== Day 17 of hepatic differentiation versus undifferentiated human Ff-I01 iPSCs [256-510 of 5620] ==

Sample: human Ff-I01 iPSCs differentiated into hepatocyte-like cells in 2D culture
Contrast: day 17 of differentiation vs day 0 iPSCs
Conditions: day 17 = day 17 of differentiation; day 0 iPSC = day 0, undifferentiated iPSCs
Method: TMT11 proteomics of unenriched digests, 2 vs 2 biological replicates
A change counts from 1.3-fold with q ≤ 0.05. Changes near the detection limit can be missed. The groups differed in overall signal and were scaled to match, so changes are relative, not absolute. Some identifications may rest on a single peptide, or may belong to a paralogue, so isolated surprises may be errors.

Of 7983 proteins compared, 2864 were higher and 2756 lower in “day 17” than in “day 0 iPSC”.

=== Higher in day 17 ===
{"gene": "PECR", "description": "Peroxisomal trans-2-enoyl-CoA reductase", "fold": "33x"}
{"gene": "CUBN", "description": "Cubilin", "fold": "33x"}
{"gene": "TMEM41A", "description": "Transmembrane protein 41A", "fold": "33x"}
{"gene": "EGFR", "description": "Epidermal growth factor receptor", "fold": "33x"}
{"gene": "MRC2", "description": "C-type mannose receptor 2", "fold": "33x"}
{"gene": "CFB", "description": "Complement factor B", "fold": "33x"}
{"gene": "ACADSB", "description": "Short/branched chain specific acyl-CoA dehydrogenase, mitochondrial", "fold": "32x"}
{"gene": "PAQR7", "description": "Membrane progestin receptor alpha", "fold": "32x"}
{"gene": "CD99", "description": "CD99 antigen", "fold": "32x"}
{"gene": "MAOA", "description": "Amine oxidase [flavin-containing] A", "fold": "32x"}
{"gene": "PID1", "description": "PTB-containing, cubilin and LRP1-interacting protein", "fold": "32x"}
{"gene": "DUSP9", "description": "Dual specificity protein phosphatase 9", "fold": "32x"}
{"gene": "MPZL2", "description": "Myelin protein zero-like protein 2", "fold": "31x"}
{"gene": "F10", "description": "Coagulation factor X", "fold": "31x"}
{"gene": "MUSTN1", "description": "Musculoskeletal embryonic nuclear protein 1", "fold": "31x"}
{"gene": "HSDL2", "description": "Hydroxysteroid dehydrogenase-like protein 2", "fold": "31x"}
{"gene": "RGN", "description": "Regucalcin", "fold": "31x"}
{"gene": "CEACAM1", "description": "Cell adhesion molecule CEACAM1", "fold": "31x"}
{"gene": "GLTPD2", "description": "Glycolipid transfer protein domain-containing protein 2", "fold": "30x"}
{"gene": "SLCO4C1", "description": "Solute carrier organic anion transporter family member 4C1", "fold": "30x"}
{"gene": "AGPAT2", "description": "1-acyl-sn-glycerol-3-phosphate acyltransferase beta", "fold": "30x"}
{"gene": "HERPUD1", "description": "Homocysteine-responsive endoplasmic reticulum-resident ubiquitin-like domain member 1 protein", "fold": "29x"}
{"gene": "AKAP5", "description": "A-kinase anchor protein 5", "fold": "29x"}
{"gene": "CTSA", "description": "Lysosomal protective protein", "fold": "29x"}
{"gene": "PLXNC1", "description": "Plexin-C1", "fold": "29x"}
{"gene": "SCUBE2", "description": "Signal peptide, CUB and EGF-like domain-containing protein 2", "fold": "28x"}
{"gene": "EFHD1", "description": "EF-hand domain-containing protein D1", "fold": "28x"}
{"gene": "PIAS2", "description": "E3 SUMO-protein ligase PIAS2", "fold": "28x"}
{"gene": "C10orf90", "description": "Centrosomal protein C10orf90", "fold": "28x"}
{"gene": "SIAE", "description": "Sialate O-acetylesterase", "fold": "28x"}
{"gene": "SLC2A3", "description": "Solute carrier family 2, facilitated glucose transporter member 3", "fold": "28x"}
{"gene": "HSD3B7", "description": "3 beta-hydroxysteroid dehydrogenase type 7", "fold": "27x"}
{"gene": "CTBS", "description": "Di-N-acetylchitobiase", "fold": "27x"}
{"gene": "LPGAT1", "description": "Acyl-CoA:lysophosphatidylglycerol acyltransferase 1", "fold": "27x"}
{"gene": "LIPC", "description": "Hepatic triacylglycerol lipase", "fold": "27x"}
{"gene": "FZD6", "description": "Frizzled-6", "fold": "27x"}
{"gene": "SERPINA5", "description": "Plasma serine protease inhibitor", "fold": "27x"}
{"gene": "MXRA7", "description": "Matrix-remodeling-associated protein 7", "fold": "27x"}
{"gene": "TMT1B", "description": "Thiol S-methyltransferase TMT1B", "fold": "26x"}
{"gene": "NPC2", "description": "Epididymal secretory protein E1", "fold": "26x"}
{"gene": "BHMT", "description": "Betaine--homocysteine S-methyltransferase 1", "fold": "26x"}
{"gene": "C3", "description": "Complement C3", "fold": "26x"}
{"gene": "TFPI", "description": "Tissue factor pathway inhibitor", "fold": "26x"}
{"gene": "SULT2A1", "description": "Sulfotransferase 2A1", "fold": "26x"}
{"gene": "GPATCH3", "description": "G patch domain-containing protein 3", "fold": "26x"}
{"gene": "SSFA2", "description": "Sperm-specific antigen 2", "fold": "26x"}
{"gene": "GLUD1", "description": "Glutamate dehydrogenase 1, mitochondrial", "fold": "26x"}
{"gene": "PRICKLE2", "description": "Prickle-like protein 2", "fold": "26x"}
{"gene": "BDH1", "description": "D-beta-hydroxybutyrate dehydrogenase, mitochondrial", "fold": "26x"}
{"gene": "P4HB", "description": "Protein disulfide-isomerase", "fold": "26x"}
{"gene": "STEAP1", "description": "STEAP1 protein", "fold": "25x"}
{"gene": "CST3", "description": "Cystatin-C", "fold": "25x"}
{"gene": "KDELR3", "description": "ER lumen protein-retaining receptor 3", "fold": "25x"}
{"gene": "HDHD3", "description": "Haloacid dehalogenase-like hydrolase domain-containing protein 3", "fold": "25x"}
{"gene": "PDIA5", "description": "Protein disulfide-isomerase A5", "fold": "25x"}
{"gene": "CYBA", "description": "Cytochrome b-245 light chain", "fold": "25x"}
{"gene": "PRUNE2", "description": "Protein prune homolog 2", "fold": "25x"}
{"gene": "PC", "description": "Pyruvate carboxylase, mitochondrial", "fold": "24x"}
{"gene": "FLRT3", "description": "Leucine-rich repeat transmembrane protein FLRT3", "fold": "24x"}
{"gene": "KLB", "description": "Beta-klotho", "fold": "24x"}
{"gene": "SLC43A1", "description": "Large neutral amino acids transporter small subunit 3", "fold": "24x"}
{"gene": "C2CD2L", "description": "Phospholipid transfer protein C2CD2L", "fold": "24x"}
{"gene": "AGXT2", "description": "Alanine--glyoxylate aminotransferase 2, mitochondrial", "fold": "24x"}
{"gene": "TPP1", "description": "Tripeptidyl-peptidase 1", "fold": "24x"}
{"gene": "MGAT5", "description": "Alpha-1,6-mannosylglycoprotein 6-beta-N-acetylglucosaminyltransferase A", "fold": "24x"}
{"gene": "SLC35F6", "description": "Solute carrier family 35 member F6", "fold": "24x"}
{"gene": "DNAJC25", "description": "DnaJ homolog subfamily C member 25", "fold": "24x"}
{"gene": "ATP7B", "description": "Copper-transporting ATPase 2", "fold": "24x"}
{"gene": "RNF128", "description": "E3 ubiquitin-protein ligase RNF128", "fold": "24x"}
{"gene": "UGT2B15", "description": "UDP-glucuronosyltransferase 2B15", "fold": "23x"}
{"gene": "PLIN2", "description": "Perilipin-2", "fold": "23x"}
{"gene": "FMO4", "description": "Dimethylaniline monooxygenase [N-oxide-forming] 4", "fold": "23x"}
{"gene": "P2RX4", "description": "P2X purinoceptor", "fold": "23x"}
{"gene": "CRELD1", "description": "Protein disulfide isomerase CRELD1", "fold": "23x"}
{"gene": "CTSE", "description": "Cathepsin E", "fold": "23x"}
{"gene": "CDH1", "description": "Cadherin-1", "fold": "23x"}
{"gene": "UCC1", "description": "Mammalian ependymin-related protein 1", "fold": "23x"}
{"gene": "INPP4B", "description": "Type II inositol 3,4-bisphosphate 4-phosphatase", "fold": "22x"}
{"gene": "SLC47A1", "description": "Multidrug and toxin extrusion protein 1", "fold": "22x"}
{"gene": "MBNL1", "description": "Muscleblind-like protein 1", "fold": "22x"}
{"gene": "NEU1", "description": "Sialidase-1", "fold": "22x"}
{"gene": "SLC31A1", "description": "High affinity copper uptake protein 1", "fold": "22x"}
{"gene": "B4GALT1", "description": "Beta-1,4-galactosyltransferase 1", "fold": "22x"}
{"gene": "CKAP4", "description": "Cytoskeleton-associated protein 4", "fold": "22x"}
{"gene": "AK4", "description": "Adenylate kinase 4, mitochondrial", "fold": "22x"}
{"gene": "H1-0", "description": "Histone H1.0", "fold": "22x"}
{"gene": "FTCD", "description": "Formimidoyltransferase-cyclodeaminase", "fold": "22x"}
{"gene": "SLC7A7", "description": "Y+L amino acid transporter 1", "fold": "22x"}
{"gene": "SASS6", "description": "Spindle assembly abnormal protein 6 homolog", "fold": "22x"}
{"gene": "F7", "description": "Coagulation factor VII", "fold": "22x"}
{"gene": "ECHDC2", "description": "Enoyl-CoA hydratase domain-containing protein 2, mitochondrial", "fold": "22x"}
{"gene": "CDH6", "description": "Cadherin-6", "fold": "21x"}
{"gene": "IRAG2", "description": "Inositol 1,4,5-triphosphate receptor associated 2", "fold": "21x"}
{"gene": "PKP2", "description": "Plakophilin-2", "fold": "21x"}
{"gene": "DUOX1", "description": "Dual oxidase 1", "fold": "21x"}
{"gene": "HPN", "description": "Serine protease hepsin", "fold": "21x"}
{"gene": "B4GALT4", "description": "Beta-1,4-galactosyltransferase 4", "fold": "21x"}
{"gene": "SURF4", "description": "Surfeit locus protein 4", "fold": "21x"}
{"gene": "FUCA1", "description": "Tissue alpha-L-fucosidase", "fold": "21x"}
{"gene": "PNPLA3", "description": "1-acylglycerol-3-phosphate O-acyltransferase PNPLA3", "fold": "21x"}
{"gene": "SMPD1", "description": "Sphingomyelin phosphodiesterase", "fold": "21x"}
{"gene": "CRAT", "description": "Carnitine O-acetyltransferase", "fold": "21x"}
{"gene": "RAB17", "description": "Ras-related protein Rab-17", "fold": "21x"}
{"gene": "NRGN", "description": "Neurogranin", "fold": "20x"}
{"gene": "SEMA5B", "description": "Semaphorin-5B", "fold": "20x"}
{"gene": "DHRS7", "description": "Dehydrogenase/reductase SDR family member 7", "fold": "20x"}
{"gene": "ADIPOR1", "description": "Adiponectin receptor protein 1", "fold": "20x"}
{"gene": "ALDH5A1", "description": "Succinate-semialdehyde dehydrogenase, mitochondrial", "fold": "20x"}
{"gene": "MAT1A", "description": "S-adenosylmethionine synthase isoform type-1", "fold": "20x"}
{"gene": "PPIC", "description": "Peptidyl-prolyl cis-trans isomerase C", "fold": "20x"}
{"gene": "CYP27A1", "description": "Sterol 26-hydroxylase, mitochondrial", "fold": "20x"}
{"gene": "ANXA2", "description": "Annexin A2", "fold": "20x"}
{"gene": "SLC22A5", "description": "Organic cation/carnitine transporter 2", "fold": "20x"}
{"gene": "ALDH2", "description": "Aldehyde dehydrogenase, mitochondrial", "fold": "20x"}
{"gene": "MSMO1", "description": "Methylsterol monooxygenase 1", "fold": "20x"}
{"gene": "CYB5R1", "description": "NADH-cytochrome b5 reductase 1", "fold": "20x"}
{"gene": "ARL15", "description": "ADP-ribosylation factor-like protein 15", "fold": "20x"}
{"gene": "GPR180", "description": "Integral membrane protein GPR180", "fold": "20x"}
{"gene": "SLC39A14", "description": "Metal cation symporter ZIP14", "fold": "20x"}
{"gene": "CYP4F3", "description": "Cytochrome P450 4F3", "fold": "20x"}
{"gene": "ENPEP", "description": "Glutamyl aminopeptidase", "fold": "20x"}
{"gene": "SSR1", "description": "Translocon-associated protein subunit alpha", "fold": "20x"}
{"gene": "TFF1", "description": "Trefoil factor 1", "fold": "20x"}
{"gene": "HNF1A", "description": "Hepatocyte nuclear factor 1-alpha", "fold": "20x"}
{"gene": "HSPA12B", "description": "Heat shock 70 kDa protein 12B", "fold": "20x"}
{"gene": "TST", "description": "Thiosulfate sulfurtransferase", "fold": "20x"}
{"gene": "TMEM141", "description": "Transmembrane protein 141", "fold": "20x"}

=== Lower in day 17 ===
{"gene name": "POLE2", "protein name": "DNA polymerase epsilon subunit 2", "fold": "14x"}
{"gene name": "FIGNL1", "protein name": "Fidgetin-like protein 1", "fold": "14x"}
{"gene name": "DSCC1", "protein name": "Sister chromatid cohesion protein DCC1", "fold": "14x"}
{"gene name": "TPX2", "protein name": "Targeting protein for Xklp2", "fold": "14x"}
{"gene name": "GART", "protein name": "Trifunctional purine biosynthetic protein adenosine-3", "fold": "14x"}
{"gene name": "RRM1", "protein name": "Ribonucleoside-diphosphate reductase large subunit", "fold": "14x"}
{"gene name": "CFAP36", "protein name": "Cilia- and flagella-associated protein 36", "fold": "14x"}
{"gene name": "ZNF483", "protein name": "Zinc finger protein 483", "fold": "14x"}
{"gene name": "TTI2", "protein name": "TELO2-interacting protein 2", "fold": "14x"}
{"gene name": "ENO2", "protein name": "Gamma-enolase", "fold": "14x"}
{"gene name": "DHX40", "protein name": "Probable ATP-dependent RNA helicase DHX40", "fold": "14x"}
{"gene name": "CHEK1", "protein name": "Serine/threonine-protein kinase Chk1", "fold": "14x"}
{"gene name": "NDC80", "protein name": "Kinetochore protein NDC80 homolog", "fold": "14x"}
{"gene name": "RNASEH2A", "protein name": "Ribonuclease H2 subunit A", "fold": "14x"}
{"gene name": "NCAPH", "protein name": "Condensin complex subunit 2", "fold": "14x"}
{"gene name": "ASF1B", "protein name": "Histone chaperone ASF1B", "fold": "13x"}
{"gene name": "NAV1", "protein name": "Neuron navigator 1", "fold": "13x"}
{"gene name": "CACYBP", "protein name": "Calcyclin-binding protein", "fold": "13x"}
{"gene name": "HIKESHI", "protein name": "Protein Hikeshi", "fold": "13x"}
{"gene name": "CHEK2", "protein name": "Serine/threonine-protein kinase Chk2", "fold": "13x"}
{"gene name": "GTSE1", "protein name": "G2 and S phase-expressed protein 1", "fold": "13x"}
{"gene name": "KCTD14", "protein name": "BTB/POZ domain-containing protein KCTD14", "fold": "13x"}
{"gene name": "FANCI", "protein name": "Fanconi anemia group I protein", "fold": "13x"}
{"gene name": "FAM64A", "protein name": "Protein FAM64A", "fold": "13x"}
{"gene name": "UBR7", "protein name": "Putative E3 ubiquitin-protein ligase UBR7", "fold": "13x"}
{"gene name": "UBE2S", "protein name": "Ubiquitin-conjugating enzyme E2 S", "fold": "13x"}
{"gene name": "TDRP", "protein name": "Testis development-related protein", "fold": "13x"}
{"gene name": "MTHFD1", "protein name": "C-1-tetrahydrofolate synthase, cytoplasmic", "fold": "13x"}
{"gene name": "RNF138", "protein name": "E3 ubiquitin-protein ligase RNF138", "fold": "13x"}
{"gene name": "GFPT2", "protein name": "Glutamine--fructose-6-phosphate aminotransferase [isomerizing] 2", "fold": "13x"}
{"gene name": "GGCT", "protein name": "Gamma-glutamylcyclotransferase", "fold": "13x"}
{"gene name": "PTPRZ1", "protein name": "Receptor-type tyrosine-protein phosphatase zeta", "fold": "13x"}
{"gene name": "N4BP3", "protein name": "NEDD4-binding protein 3", "fold": "13x"}
{"gene name": "FGF2", "protein name": "Fibroblast growth factor 2", "fold": "13x"}
{"gene name": "BRCA1", "protein name": "Breast cancer type 1 susceptibility protein", "fold": "13x"}
{"gene name": "DNA2", "protein name": "DNA replication ATP-dependent helicase/nuclease DNA2", "fold": "13x"}
{"gene name": "CDC20", "protein name": "Cell division cycle protein 20 homolog", "fold": "13x"}
{"gene name": "UBE2G1", "protein name": "Ubiquitin-conjugating enzyme E2 G1", "fold": "13x"}
{"gene name": "ERCC6L", "protein name": "DNA excision repair protein ERCC-6-like", "fold": "13x"}
{"gene name": "ELP6", "protein name": "Elongator complex protein 6", "fold": "13x"}
{"gene name": "BBLN", "protein name": "Bublin coiled-coil protein", "fold": "12x"}
{"gene name": "MTRR", "protein name": "Methionine synthase reductase", "fold": "12x"}
{"gene name": "NAP1L1", "protein name": "Nucleosome assembly protein 1-like 1", "fold": "12x"}
{"gene name": "CLNS1A", "protein name": "Methylosome subunit pICln", "fold": "12x"}
{"gene name": "VAT1L", "protein name": "Synaptic vesicle membrane protein VAT-1 homolog-like", "fold": "12x"}
{"gene name": "RNF7", "protein name": "RING-box protein 2", "fold": "12x"}
{"gene name": "SEPT3", "protein name": "Neuronal-specific septin-3", "fold": "12x"}
{"gene name": "PMEL", "protein name": "Melanocyte protein PMEL", "fold": "12x"}
{"gene name": "HMMR", "protein name": "Hyaluronan mediated motility receptor", "fold": "12x"}
{"gene name": "DUT", "protein name": "Deoxyuridine 5'-triphosphate nucleotidohydrolase, mitochondrial", "fold": "12x"}
{"gene name": "ATIC", "protein name": "Bifunctional purine biosynthesis protein ATIC", "fold": "12x"}
{"gene name": "OBI1", "protein name": "ORC ubiquitin ligase 1", "fold": "12x"}
{"gene name": "HMGN5", "protein name": "High mobility group nucleosome-binding domain-containing protein 5", "fold": "12x"}
{"gene name": "RPA1", "protein name": "Replication protein A 70 kDa DNA-binding subunit", "fold": "12x"}
{"gene name": "GPI", "protein name": "Glucose-6-phosphate isomerase", "fold": "12x"}
{"gene name": "ATXN10", "protein name": "Ataxin-10", "fold": "12x"}
{"gene name": "TACC3", "protein name": "Transforming acidic coiled-coil-containing protein 3", "fold": "12x"}
{"gene name": "NUDT15", "protein name": "Nucleotide triphosphate diphosphatase NUDT15", "fold": "12x"}
{"gene name": "SKP2", "protein name": "S-phase kinase-associated protein 2", "fold": "12x"}
{"gene name": "STMN2", "protein name": "Stathmin", "fold": "12x"}
{"gene name": "TTC26", "protein name": "Intraflagellar transport protein 56", "fold": "12x"}
{"gene name": "LSM14B", "protein name": "Protein LSM14 homolog B", "fold": "12x"}
{"gene name": "TUBA1B", "protein name": "Tubulin alpha-1B chain", "fold": "12x"}
{"gene name": "CUZD1", "protein name": "CUB and zona pellucida-like domain-containing protein 1", "fold": "12x"}
{"gene name": "DCUN1D5", "protein name": "DCN1-like protein 5", "fold": "12x"}
{"gene name": "XPO5", "protein name": "Exportin-5", "fold": "12x"}
{"gene name": "ADSL", "protein name": "Adenylosuccinate lyase", "fold": "11x"}
{"gene name": "PKM", "protein name": "Pyruvate kinase PKM", "fold": "11x"}
{"gene name": "CDK4", "protein name": "Cyclin-dependent kinase 4", "fold": "11x"}
{"gene name": "USP11", "protein name": "Ubiquitin carboxyl-terminal hydrolase", "fold": "11x"}
{"gene name": "CYB5R2", "protein name": "NADH-cytochrome b5 reductase 2", "fold": "11x"}
{"gene name": "BRIP1", "protein name": "Fanconi anemia group J protein", "fold": "11x"}
{"gene name": "CRMP1", "protein name": "Dihydropyrimidinase-related protein 1", "fold": "11x"}
{"gene name": "ATXN7L3B", "protein name": "Ataxin-7-like protein 3B", "fold": "11x"}
{"gene name": "TBCD", "protein name": "Tubulin-specific chaperone D", "fold": "11x"}
{"gene name": "TCEAL4", "protein name": "Transcription elongation factor A protein-like 4", "fold": "11x"}
{"gene name": "NUF2", "protein name": "Kinetochore protein Nuf2", "fold": "11x"}
{"gene name": "IFT57", "protein name": "Intraflagellar transport protein 57 homolog", "fold": "11x"}
{"gene name": "PFDN4", "protein name": "Prefoldin subunit 4", "fold": "11x"}
{"gene name": "UHRF1", "protein name": "E3 ubiquitin-protein ligase UHRF1", "fold": "11x"}
{"gene name": "LTA4H", "protein name": "Leukotriene A-4 hydrolase", "fold": "11x"}
{"gene name": "IFT22", "protein name": "Intraflagellar transport protein 22 homolog", "fold": "11x"}
{"gene name": "FBXO21", "protein name": "F-box only protein 21", "fold": "11x"}
{"gene name": "MTBP", "protein name": "Mdm2-binding protein", "fold": "11x"}
{"gene name": "PASK", "protein name": "PAS domain-containing serine/threonine-protein kinase", "fold": "11x"}
{"gene name": "PMS1", "protein name": "PMS1 protein homolog 1", "fold": "11x"}
{"gene name": "MAT2A", "protein name": "S-adenosylmethionine synthase isoform type-2", "fold": "11x"}
{"gene name": "MEMO1", "protein name": "Protein MEMO1", "fold": "11x"}
{"gene name": "ZNF706", "protein name": "Zinc finger protein 706", "fold": "11x"}
{"gene name": "TBPL1", "protein name": "TATA box-binding protein-like 1", "fold": "11x"}
{"gene name": "FKBP4", "protein name": "Peptidyl-prolyl cis-trans isomerase FKBP4", "fold": "11x"}
{"gene name": "POLA2", "protein name": "DNA polymerase alpha subunit B", "fold": "11x"}
{"gene name": "QTRT1", "protein name": "Queuine tRNA-ribosyltransferase catalytic subunit 1", "fold": "11x"}
{"gene name": "CAD", "protein name": "CAD protein", "fold": "11x"}
{"gene name": "TSR1", "protein name": "Pre-rRNA-processing protein TSR1 homolog", "fold": "11x"}
{"gene name": "IPO7", "protein name": "Importin-7", "fold": "11x"}
{"gene name": "CDC25C", "protein name": "M-phase inducer phosphatase 3", "fold": "11x"}
{"gene name": "CDCA2", "protein name": "Cell division cycle-associated protein 2", "fold": "11x"}
{"gene name": "PKIG", "protein name": "cAMP-dependent protein kinase inhibitor gamma", "fold": "10x"}
{"gene name": "TGS1", "protein name": "Trimethylguanosine synthase", "fold": "10x"}
{"gene name": "POLD1", "protein name": "DNA polymerase", "fold": "10x"}
{"gene name": "IPO4", "protein name": "Importin-4", "fold": "10x"}
{"gene name": "SMAD1", "protein name": "Mothers against decapentaplegic homolog 1", "fold": "10x"}
{"gene name": "IGFBP2", "protein name": "Insulin-like growth factor-binding protein 2", "fold": "10x"}
{"gene name": "CENPE", "protein name": "Centromere-associated protein E", "fold": "10x"}
{"gene name": "POMP", "protein name": "Proteasome maturation protein", "fold": "10x"}
{"gene name": "HSP90AB2P", "protein name": "Putative heat shock protein HSP 90-beta 2", "fold": "10x"}
{"gene name": "CDC123", "protein name": "Translation initiation factor eIF2 assembly protein", "fold": "10x"}
{"gene name": "MCM5", "protein name": "DNA replication licensing factor MCM5", "fold": "10x"}
{"gene name": "ALDOA", "protein name": "Fructose-bisphosphate aldolase A", "fold": "10x"}
{"gene name": "FAM117B", "protein name": "Protein FAM117B", "fold": "10x"}
{"gene name": "NUDC", "protein name": "Nuclear migration protein nudC", "fold": "10x"}
{"gene name": "DPCD", "protein name": "Protein DPCD", "fold": "10x"}
{"gene name": "RAB34", "protein name": "Ras-related protein Rab-34, isoform NARR", "fold": "10x"}
{"gene name": "SMYD5", "protein name": "Protein-lysine N-trimethyltransferase SMYD5", "fold": "10x"}
{"gene name": "CKS2", "protein name": "Cyclin-dependent kinases regulatory subunit 2", "fold": "10x"}
{"gene name": "WRN", "protein name": "Bifunctional 3'-5' exonuclease/ATP-dependent helicase WRN", "fold": "10x"}
{"gene name": "POLD2", "protein name": "DNA polymerase delta subunit 2", "fold": "10x"}
{"gene name": "PAFAH1B3", "protein name": "Platelet-activating factor acetylhydrolase IB subunit alpha1", "fold": "10x"}
{"gene name": "NFATC2IP", "protein name": "NFATC2-interacting protein", "fold": "10x"}
{"gene name": "NACC1", "protein name": "Nucleus accumbens-associated protein 1", "fold": "9.9x"}
{"gene name": "CSE1L", "protein name": "Exportin-2", "fold": "9.9x"}
{"gene name": "CASP9", "protein name": "Caspase", "fold": "9.9x"}
{"gene name": "RPA2", "protein name": "Replication protein A 32 kDa subunit", "fold": "9.9x"}
{"gene name": "PIR", "protein name": "Pirin", "fold": "9.9x"}
{"gene name": "ANKRD10", "protein name": "Ankyrin repeat domain-containing protein 10", "fold": "9.8x"}
{"gene name": "HMGB1", "protein name": "High mobility group protein B1", "fold": "9.8x"}
{"gene name": "PCNP", "protein name": "PEST proteolytic signal-containing nuclear protein", "fold": "9.8x"}